Flagellar motor switch protein FliG (fliG), Pseudomonas aeruginosa

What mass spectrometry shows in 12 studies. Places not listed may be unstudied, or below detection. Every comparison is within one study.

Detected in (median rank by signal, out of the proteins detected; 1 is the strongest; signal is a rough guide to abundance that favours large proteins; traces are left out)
- cultured cells (Pseudomonas aeruginosa with Pseudomonas phage phiKZ): #970 of 3300 (1 study)
- cultured cells: #1600 of 3100 (10 studies, middle half 1100 to 2100)
- cultured cells (Pseudomonas aeruginosa with Pseudomonas phage WCHPA-P1): #1900 of 3400 (1 study)

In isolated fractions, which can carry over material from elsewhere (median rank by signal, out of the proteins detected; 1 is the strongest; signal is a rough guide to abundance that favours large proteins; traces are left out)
- cultured cells, membranes: #1000 of 3600 (1 study)

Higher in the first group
- Pseudomonas aeruginosa UCBPP-PA14 cells in MOPS minimal medium; nutrient-replete growth vs 48 h nitrogen starvation: 1.9x (n=4)

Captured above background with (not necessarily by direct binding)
- streptavidin enrichments of D3 probe-labelled proteins from Pseudomonas aeruginosa PAO1 cells; 20 µM D3 probe enrichment vs DMSO: 2.1x (n=4)
- streptavidin enrichments of D3 probe-labelled proteins from Pseudomonas aeruginosa PAO1 cells; 50 µM D3 probe enrichment vs DMSO: 2.4x (n=4)
- streptavidin enrichments of D3 probe-labelled proteins from Pseudomonas aeruginosa PAO1 cells; 100 µM D3 probe enrichment vs DMSO: 2.9x (n=4)